# Metabolite changes in P. falciparum-infected red blood cells after 9 h of arterolane (OZ277)

Human red blood cells infected with ring-stage P. falciparum 3D7 received 1 µM arterolane (OZ277) or vehicle for 9 hours before metabolite extraction of the whole culture. Arterolane is a synthetic 1,2,4-trioxolane whose peroxide bond is thought to be cleaved by ferrous haem generated as the parasite digests haemoglobin.

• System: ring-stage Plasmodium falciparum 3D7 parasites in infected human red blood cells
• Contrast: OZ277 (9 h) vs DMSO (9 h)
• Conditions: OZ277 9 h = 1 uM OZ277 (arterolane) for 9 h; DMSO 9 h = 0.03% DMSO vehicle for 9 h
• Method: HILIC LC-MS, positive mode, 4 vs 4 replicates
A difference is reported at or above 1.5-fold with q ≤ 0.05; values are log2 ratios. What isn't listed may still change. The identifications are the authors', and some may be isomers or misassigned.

Of 366 compounds compared, none was higher and 1 lower in “OZ277 9 h” than in “DMSO 9 h”.

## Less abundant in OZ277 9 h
Molecule,Log2 ratio,Replicates agreeing,q
Ala-Pro,-3.0,4/4,6e-05

Ala-Pro falls sharply with treatment, in line with reduced production of short haemoglobin-derived peptides.